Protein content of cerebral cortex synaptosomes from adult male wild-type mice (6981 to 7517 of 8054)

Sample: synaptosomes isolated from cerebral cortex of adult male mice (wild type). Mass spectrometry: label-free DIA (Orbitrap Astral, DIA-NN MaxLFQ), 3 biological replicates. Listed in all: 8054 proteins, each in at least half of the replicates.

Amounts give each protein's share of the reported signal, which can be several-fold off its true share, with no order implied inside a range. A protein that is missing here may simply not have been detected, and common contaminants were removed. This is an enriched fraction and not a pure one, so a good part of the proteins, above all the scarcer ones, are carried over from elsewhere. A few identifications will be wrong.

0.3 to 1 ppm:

| gene name | annotated in |
| --- | --- |
| 2700097O09Rik |  |
| 3110009E18Rik |  |
| Abcd1 | peroxisome and mitochondrion |
| Abtb2 |  |
| Ada | cell membrane and cell junction |
| Adarb1 | nucleus and nucleolus |
| Adrb1 | cell membrane and early endosome |
| Akr1c18 | cytoplasm |
| Alg3 | endoplasmic reticulum |
| Alk | cell membrane |
| Alkbh8 | cytoplasm and nucleus |
| Aloxe3 | cytoplasm |
| Amigo2 | cell membrane and nucleus |
| Ankfn1 |  |
| Ankrd54 | nucleus and cytoplasm |
| Ap5b1 |  |
| Apaf1 | cytoplasm |
| Apba3 | cytoplasm and perinuclear region |
| Apbb2 | endoplasmic reticulum and Golgi |
| Aph1a | endoplasmic reticulum and Golgi |
| Arhgap17 | membrane and cytoplasm |
| Arhgap18 | cytoplasm |
| Arln | endoplasmic reticulum |
| Arsg | lysosome |
| Asb1 |  |
| Asb13 |  |
| Ascc2 | nucleus |
| Atf2 | nucleus and cytoplasm |
| Atp11a | cell membrane and early endosome |
| Atp12a | apical cell membrane |
| Atp13a3 | recycling endosome membrane and early endosome membrane |
| Atp6v1b1 | apical cell membrane and basolateral cell membrane |
| Atxn1 | cytoplasm and nucleus |
| Axl | cell membrane |
| B3galt5 | Golgi |
| B4galt3 | Golgi |
| B9d2 | cytoplasm and cytoskeleton |
| Bak1 | mitochondrion |
| Bcar3 | cytoplasm and cell junction |
| Bcl2 | mitochondrion and nucleus |
| Blnk | cytoplasm and cell membrane |
| Bloc1s3 | cytoplasm |
| Bloc1s4 | cytoplasm |
| Bmp2k | nucleus |
| Bmp3 | secreted |
| Brat1 | nucleus and cytoplasm |
| Brd3os |  |
| Btbd10 | nucleus and cytoplasm |
| Btbd2 |  |
| Btd | secreted and extracellular space |
| C1qtnf5 | secreted |
| C4b | secreted and cell surface |
| C5 | secreted and target cell membrane |
| Ca3 | cytoplasm |
| Cachd1 | membrane |
| Cacna1d | membrane |
| Cacna1g |  |
| Calcrl | cell membrane |
| Calhm2 | cell membrane |
| Calhm5 | membrane |
| Caly | cytoplasmic vesicle membrane and cell membrane |
| Camta1 | nucleus and cytoplasm |
| Casq2 | sarcoplasmic reticulum lumen |
| Cbln4 | secreted and synapse |
| Ccdc141 | cytoplasm and cytoskeleton |
| Ccdc50 | cytoplasm |
| Ccn2 | secreted and extracellular space |
| Ccnh | nucleus |
| Ccser2 | cytoplasm and cytoskeleton |
| Cd36 | cell membrane and apical cell membrane |
| Cdan1 | cytoplasm and nucleus |
| Cdk20 | nucleus and cytoplasm |
| Cdkal1 | endoplasmic reticulum |
| Celf6 | nucleus and cytoplasm |
| Cep131 | cytoplasm and cytoskeleton |
| Cfap298 | cytoplasm and cytoskeleton |
| Chd3 |  |
| Chlsn | secreted |
| Chml | cytoplasm and cytosol |
| Chpf | Golgi and cytoplasm |
| Chrnb2 | synaptic cell membrane and cell membrane |
| Chst12 | Golgi |
| Chuk | cytoplasm and nucleus |
| Cnot8 | cytoplasm and nucleus |
| Cntn5 | cell membrane |
| Cntnap3 |  |
| Copz2 | cytoplasm and cytosol |
| Cpeb1 | cytoplasm and synapse |
| Creld2 | endoplasmic reticulum |
| Crtc2 | cytoplasm and nucleus |
| Ctdnep1 | endoplasmic reticulum and nucleus |
| Custos | nucleus |
| Cyb561 | cytoplasmic vesicle and secretory vesicle |
| Cyp2u1 | endoplasmic reticulum and microsome membrane |
| Dab2 | cytoplasmic vesicle and clathrin-coated vesicle membrane |
| Dcaf1 | cytoplasm and nucleus |
| Dcaf10 |  |
| Dchs1 | cell membrane |
| Dcp1b | cytoplasm and nucleus |
| Dcp2 | cytoplasm and p-body |
| Ddx28 | nucleus and mitochondrion |
| Ddx41 | nucleus and cytoplasm |
| Def8 |  |
| Dgcr2 | membrane |
| Dhrs3 | membrane |
| Dipk2a | Golgi and cytoplasmic vesicle |
| Dlc1 | cytoplasm and cell junction |
| Dnaaf9 |  |
| Dnajc12 | cytoplasm |
| Dnajc17 | cytoplasm and nucleus |
| Dnajc9 | nucleus and cytoplasm |
| Dnmbp | cytoplasm and Golgi |
| Dock8 | cytoplasm and cell membrane |
| Dok4 |  |
| Dok7 | cell membrane and synapse |
| Drosha | nucleus and nucleolus |
| Dtnbp1 | cytoplasm and cytoplasmic vesicle membrane |
| Ehhadh | peroxisome |
| Eid2 | nucleus |
| Eif2ak2 | cytoplasm and nucleus |
| Eif2d | cytoplasm |
| Engase | cytoplasm and cytosol |
| Eny2 | nucleus and nucleoplasm |
| Epb41l5 | cytoplasm and cell junction |
| Epha10 | cell membrane |
| Epm2a | cytoplasm and endoplasmic reticulum |
| Erf | nucleus |
| Exosc3 | cytoplasm and nucleus |
| Exosc6 | cytoplasm and nucleus |
| Exosc9 | cytoplasm and nucleus |
| F2 |  |
| Fads6 | membrane |
| Fat4 | membrane |
| Fbxo33 |  |
| Fbxo38 | cytoplasm and cytosol |
| Fcgr2 | cell membrane and cytoplasm |
| Fcgr3 | cell membrane |
| Fcho1 | membrane and clathrin-coated pit |
| Fchsd1 | cytoplasm and perikaryon |
| Fez2 |  |
| Fgd2 | cytoplasm and nucleus |
| Fgd6 | cytoplasm and cytoskeleton |
| Fitm2 | endoplasmic reticulum |
| Fkbp10 | endoplasmic reticulum |
| Fkbp9 | endoplasmic reticulum |
| Fkrp | Golgi and secreted |
| Fmn1 | nucleus and cytoplasm |
| Fmod | secreted and extracellular space |
| Fnip1 | lysosome and cytoplasm |
| Foxo3 | cytoplasm and cytosol |
| Fpgt | cytoplasm |
| Fra10ac1 | nucleus |
| Frmd6 | cytoplasm and cell membrane |
| Frmpd1 | cytoplasm and cytosol |
| Frzb | secreted |
| Gar1 | nucleus and nucleolus |
| Gemin7 | nucleus and nucleoplasm |
| Gemin8 | nucleus and gem |
| Gjb1 | cell membrane and cell junction |
| Gm20547 |  |
| Gm29424 |  |
| Gmeb2 | nucleus and cytoplasm |
| Golm1 | Golgi |
| Gpkow | nucleus |
| Gpr22 | cell membrane |
| Gpr88 | cell membrane and cell projection |
| Gpx3 | secreted |
| Gpx7 | secreted |
| Grb14 | cytoplasm and endosome membrane |
| Grik4 | cell membrane and postsynaptic cell membrane |
| Grwd1 | nucleus and nucleolus |
| Gtf2e1 | nucleus |
| Gtf2h2 | nucleus |
| Gtf2h4 | nucleus |
| Gtf3c1 | nucleus |
| Gtf3c5 | nucleus |
| Gtpbp4 | nucleus and nucleolus |
| H2-D1 |  |
| Hcn4 | cell membrane |
| Hdac1 | nucleus |
| Hdac10 | cytoplasm and nucleus |
| Hdac3 | nucleus and chromosome |
| Hdac8 | nucleus and chromosome |
| Heatr5a |  |
| Heatr6 |  |
| Helz | nucleus |
| Hk2 | mitochondrion and cytoplasm |
| Hltf | cytoplasm and nucleus |
| Hmg20a | nucleus |
| Hmgb2 | nucleus and chromosome |
| Hook2 | cytoplasm and cytoskeleton |
| Hs6st3 | membrane |
| Htr1a | cell membrane and cell projection |
| Icoslg | cell membrane |
| Ifit3 | cytoplasm and mitochondrion |
| Ifngr2 |  |
| Ift172 | cell projection and cilium |
| Ift27 | cell projection and cilium |
| Ift52 | cell projection and cilium |
| Ift80 | cytoplasm and cytoskeleton |
| Igfbp5 | secreted and cytoplasm |
| Ighg2b | cell membrane and secreted |
| Ighg3 |  |
| Ighmbp2 | nucleus and cytoplasm |
| Igsf1 | membrane and secreted |
| Il16 | secreted and cytoplasm |
| Il1rapl2 | membrane |
| Immp2l | mitochondrion |
| Impa2 | cytoplasm |
| Insyn2a | postsynaptic density |
| Ints1 | nucleus |
| Islr | secreted |
| Itgb3 | cell membrane and cell projection |
| Itih1 | secreted |
| Jkamp | endoplasmic reticulum |
| Josd1 | cell membrane and cytoplasm |
| Kank2 | cytoplasm and mitochondrion |
| Kcns2 | cell membrane |
| Kcnv1 | cell membrane |
| Kdm3b | nucleus |
| Kiaa2013 | membrane |
| Klhdc3 | cytoplasm |
| Klhl36 |  |
| Lamb1 | secreted and extracellular space |
| Ldb2 | nucleus |
| Lgals9 | cytoplasm and nucleus |
| Lmbr1 | membrane |
| Lmo4 |  |
| Lrig1 | cell membrane |
| Lrrc1 | cytoplasm and membrane |
| Lsm5 | nucleus |
| Lsp1 | cell membrane |
| Lyrm1 |  |
| Mad1l1 | nucleus and chromosome |
| Mad2l1 | nucleus and chromosome |
| Map2k3 |  |
| Map3k2 | cytoplasm and nucleus |
| Mapk7 | cytoplasm and nucleus |
| Mapkbp1 | cytoplasm and nucleus |
| Mbd3 | nucleus and chromosome |
| Megf10 | cell membrane and cell projection |
| Metap1d | mitochondrion |
| Mettl2 | cytoplasm |
| Mfsd10 | nucleus and cell membrane |
| Mfsd3 | membrane |
| Mfsd5 | cell membrane |
| Mgat3 | Golgi |
| Mgat5 | Golgi and perikaryon |
| Morf4l1 | nucleus |
| Morf4l2 | nucleus |
| Mpv17l2 | membrane and mitochondrion |
| Mrc1 | endosome membrane and cell membrane |
| Mre11 | nucleus and chromosome |
| Mrpl33 | mitochondrion |
| Mrpl34 | mitochondrion |
| Msrb3 | endoplasmic reticulum |
| Mterf4 | mitochondrion |
| Mvb12a | cytoplasm and cytoskeleton |
| Mxra7 | membrane |
| Nacc2 | nucleus |
| Nadk |  |
| Nadsyn1 |  |
| Nat1 | cytoplasm |
| Nat10 | nucleus and nucleolus |
| Nat9 |  |
| Nbeal1 |  |
| Nckap5l | cytoplasm and cytoskeleton |
| Nelfe | nucleus and chromosome |
| Nell1 | cytoplasm and nucleus |
| Nenf | secreted and extracellular space |
| Nexn | cytoplasm and cytoskeleton |
| Nfyc | nucleus |
| Nmbr | cell membrane |
| Nphp1 | cell junction and adherens junction |
| Nphp4 | cytoplasm and cytoskeleton |
| Nr2f6 | nucleus |
| Nrsn1 | membrane and cell projection |
| Nsmaf |  |
| Ntan1 | cytoplasm |
| Nudt15 |  |
| Nup58 | nucleus and nuclear pore complex |
| Nup88 | nucleus and nuclear pore complex |
| Osbpl5 | endoplasmic reticulum |
| Paat | cytoplasm and mitochondrion |
| Pak4 | cytoplasm |
| Pard6b | cytoplasm and cell membrane |
| Parvg | cell junction and focal adhesion |
| Pbx1 | nucleus |
| Pbx2 | nucleus |
| Pcdhga3 |  |
| Pcdhga6 |  |
| Pcdhga7 |  |
| Pcdhga9 |  |
| Pcdhgb6 |  |
| Pdia5 | endoplasmic reticulum |
| Pds5a | nucleus |
| Pdzrn3 | synapse and cytoplasm |
| PEDS1 |  |
| Peg3 | nucleus and cytoplasm |
| Pet100 | membrane and mitochondrion |
| Pgpep1 | cytoplasm |
| Phykpl | mitochondrion |
| Pigl | endoplasmic reticulum |
| Pkd2 | cell projection and cilium membrane |
| Pkn2 | cytoplasm and nucleus |
| Pknox2 | nucleus |
| Plcg2 | membrane raft |
| Plekhf2 | early endosome membrane and endoplasmic reticulum |
| Plekhg1 |  |
| Plekhh3 |  |
| Pm20d1 | secreted |
| Polr3d | nucleus |
| Polr3e | nucleus |
| Polr3f | nucleus |
| Ppp1r10 | nucleus and chromosome |
| Ppp1r18 | cytoplasm and cytoskeleton |
| Ppp4r1 |  |
| Prelp | secreted and extracellular space |
| Prkcq | cytoplasm and cell membrane |
| Prpf40b | nucleus |
| Prr5 |  |
| Ptgr1 | cytoplasm |
| Ptov1 | cytoplasm and nucleus |
| Ptpn13 | cytoplasm and cytoskeleton |
| Pus7 | nucleus |
| Pycr1 | mitochondrion |
| Rab13 | cell membrane and cytoplasmic vesicle membrane |
| Rab39a | cell membrane and cytoplasmic vesicle |
| Radil |  |
| Rai14 | cytoplasm and cytoskeleton |
| Ralyl |  |
| Ranbp17 | cytoplasm and nucleus |
| Rbfox2 | nucleus and cytoplasm |
| Rbm27 | cytoplasm and nucleus |
| Rbm4b | nucleus and nucleolus |
| Rcsd1 |  |
| Reep6 | endoplasmic reticulum and cytoplasmic vesicle |
| Rel | nucleus |
| Rft1 | endoplasmic reticulum |
| Rgl2 |  |
| Rgs3 | cytoplasm and cell membrane |
| Rhbdf1 | endoplasmic reticulum and Golgi |
| Rhbdl3 | membrane |
| Rhpn2 | cytoplasm and perinuclear region |
| Ric1 | cytoplasm and cytosol |
| Ric3 | endoplasmic reticulum |
| Rigi | cytoplasm and cell projection |
| Rnase4 | secreted |
| Rnaseh2b | nucleus |
| Rnf115 | cytoplasm and cytoplasmic vesicle |
| Rnf149 | membrane |
| Rnf187 | cytoplasm and nucleus |
| Rnf2 | nucleus and cytoplasm |
| Rnf213 | cytoplasm and cytosol |
| Rpe |  |
| Rpia |  |
| Rprd2 |  |
| Rps4l |  |
| Rsl1d1 | nucleus and nucleolus |
| Rundc1 |  |
| Samd14 |  |
| Satb1 | nucleus and pml body |
| Scaf8 | nucleus |
| Scgn | cytoplasm and secreted |
| Selenop | secreted |
| Sema3a | secreted |
| Senp3 | nucleus and nucleolus |
| Sergef | cytoplasm and nucleus |
| Serpinf2 | secreted |
| Serping1 | secreted |
| Sesn1 | nucleus and cytoplasm |
| Sgcd | cell membrane and sarcolemma |
| Sgcz | cell membrane and sarcolemma |
| Sgf29 | nucleus |
| Shb | cytoplasm and cell membrane |
| Shroom1 | cytoplasm and cytoskeleton |
| Sin3a | nucleus and nucleolus |
| Sipa1 | nucleus and cytoplasm |
| Skt | cytoplasm and cytoskeleton |
| Slain1 | cytoplasm and cytoskeleton |
| Slc10a4 | cell membrane |
| Slc17a5 | basolateral cell membrane and cytoplasmic vesicle |
| Slc2a5 | apical cell membrane and cell membrane |
| Slc30a5 | Golgi and cytoplasmic vesicle |
| Slc35d1 | endoplasmic reticulum |
| Slc35f3 | membrane |
| Slc38a10 | membrane |
| Slc39a11 | cell membrane and nucleus |
| Slc41a1 | cell membrane and basolateral cell membrane |
| Slc6a13 | cell membrane and basolateral cell membrane |
| Slc6a20a | apical cell membrane |
| Slc7a6 | cell membrane |
| Slc7a6os | cytoplasm and nucleus |
| Slc9a8 | Golgi and endosome |
| Smarcc1 | nucleus and cytoplasm |
| Smndc1 | nucleus and cajal body |
| Smyd2 | cytoplasm and cytosol |
| Snrpc | nucleus |
| Sntg1 | cytoplasm and cytoskeleton |
| Snx11 | cell membrane and endosome |
| Snx29 |  |
| Sphk1 | cytoplasm and endosome membrane |
| Spock3 | secreted and extracellular space |
| Srxn1 | cytoplasm |
| Ssbp3 | nucleus |
| St3gal1 | Golgi and secreted |
| St6galnac4 | Golgi |
| St8sia5 | Golgi |
| Stag2 | nucleus and chromosome |
| Sting1 | endoplasmic reticulum and cytoplasm |
| Suco | rough endoplasmic reticulum membrane |
| Sult1a1 | cytoplasm |
| Sun2 | nucleus and endosome membrane |
| Susd4 | membrane |
| Syndig1 | cell membrane and early endosome membrane |
| Tbc1d30 | cell membrane |
| Tbkbp1 |  |
| Tctn3 | membrane |
| Tdg | nucleus |
| Tgfb1i1 | cell junction and focal adhesion |
| Tgfb2 | secreted and extracellular space |
| Tlk1 | nucleus |
| Tmco3 | membrane |
| Tmem104 | membrane |
| Tmem131 | membrane |
| Tmem144 | membrane |
| Tmem168 | nucleus |
| Tmem231 | cell projection and cilium membrane |
| Tmem271rt |  |
| Tmem69 | membrane |
| Tmem88b |  |
| Tmem8b | cell membrane and cytoplasm |
| Tnrc6c |  |
| Toe1 | nucleus and nucleolus |
| Tpcn1 | lysosome and endosome membrane |
| Tpgs2 | cytoplasm and cytoskeleton |
| Tpst1 | Golgi |
| Trafd1 |  |
| Trim56 | cytoplasm |
| Trmt10a | nucleus and nucleolus |
| Trmt11 | cytoplasm |
| Trmt5 | mitochondrion and nucleus |
| Tsen15 | nucleus and nucleolus |
| Tsen34 | nucleus and nucleolus |
| Tspoap1 | cytoplasm and mitochondrion |
| Tspyl5 |  |
| Tsr1 | nucleus and nucleolus |
| Tssc4 | nucleus and cytoplasm |
| Tti1 | cytoplasm |
| Tti2 |  |
| Ttll7 | cell projection and cilium |
| Tut1 | nucleus and nucleolus |
| Tyk2 |  |
| Uba7 | cytoplasm and nucleus |
| Ubr7 |  |
| Ugdh |  |
| Ugt1a6 | microsome and endoplasmic reticulum |
| Unc119b | cell projection and cilium |
| Unc5b | cell membrane and membrane raft |
| Unkl | cytoplasm and nucleus |
| Uqcc3 | mitochondrion |
| Uqcc5 | mitochondrion |
| Usp40 |  |
| Usp43 |  |
| Usp54 |  |
| Usp6nl | Golgi and cytoplasmic vesicle |
| Vash1 | cytoplasm and secreted |
| Vps54 | Golgi and membrane |
| Vstm2l |  |
| Vwa5b2 |  |
| Wbp11 | nucleus and cytoplasm |
| Wdr70 |  |
| Wnt9a | secreted and extracellular space |
| Xiap | cytoplasm and nucleus |
| Xrcc6 | nucleus and chromosome |
| Yipf1 | Golgi and late endosome membrane |
| Zdbf2 |  |
| Zdhhc18 | Golgi |
| Zdhhc20 | Golgi and cell membrane |
| Zfand5 | cytoplasm |
| Zfp638 |  |
| Zfyve26 | cytoplasm and cytoskeleton |
| Znf512 | nucleus |
| Znf771 | nucleus |

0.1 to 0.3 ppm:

| symbol | annotated in |
| --- | --- |
| Adnp | nucleus and chromosome |
| Akap17a |  |
| Anapc10 |  |
| Ap5m1 | cytoplasm and cytosol |
| B3galt1 | Golgi |
| Bche | secreted |
| Capn10 |  |
| Csrp2 | nucleus |
| Ctsh | lysosome |
| Ddx50 | nucleus and nucleolus |
| Efna5 | cell membrane and membrane |
| Exosc5 | nucleus and nucleolus |
| Ext2 | Golgi and endoplasmic reticulum |
| Fbxo30 |  |
| Fktn | Golgi and cytoplasm |
| Foxg1 | nucleus |
| Frg1 | nucleus and cajal body |
| Gtf2h3 | nucleus |
| Hddc3 |  |
| Inpp5d | cytoplasm and cell membrane |
| Ints9 | nucleus and cytoplasm |
| Kcnk12 |  |
| Klhdc8a |  |
| Lgals3bp | secreted and extracellular space |
| Lrrc41 |  |
| Mdn1 |  |
| Med23 | nucleus |
| Naaladl2 |  |
| Nle1 | nucleus and nucleolus |
| Nubp1 | cytoplasm and nucleus |
| Pafah2 | cytoplasm and membrane |
| Paqr8 | cell membrane |
| Pdgfra | cell membrane and cell projection |
| Plat | secreted and extracellular space |
| Prmt2 | cytoplasm and nucleus |
| Prpf38a | nucleus |
| Rad21 | nucleus and chromosome |
| Ralgps2 | cytoplasm and cell membrane |
| Recql | nucleus |
| Retsat | endoplasmic reticulum |
| Rxrb | nucleus and cytoplasm |
| Sema6a | cell membrane |
| Serpinb1b | cytoplasm |
| Slx9 | nucleus and nucleolus |
| Tapbp | endoplasmic reticulum |
| Tbc1d32 | cytoplasm and cell projection |
| Tnfaip3 | cytoplasm and nucleus |
| Traf7 | cytoplasmic vesicle and cytoplasm |
| Uhmk1 | nucleus |
| Uri1 | nucleus and cytoplasm |
| Usp21 | cytoplasm and nucleus |
| Ust | Golgi |
| Wapl | nucleus and chromosome |